ankyrin repeat and sterile alpha motif domain containing 1A (ANKS1A), Equus caballus [ENSECAP00000017742]

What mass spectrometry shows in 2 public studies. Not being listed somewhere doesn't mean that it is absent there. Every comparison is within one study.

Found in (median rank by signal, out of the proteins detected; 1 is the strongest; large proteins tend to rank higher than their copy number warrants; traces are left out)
left atrium — #2700 of 4500 (1 study)
right ventricle — #2800 of 4600 (1 study)
right atrium — #3000 of 4800 (1 study)
left ventricle — #2900 of 4500 (1 study)
superficial digital flexor tendon — #3100 of 4600 (1 study)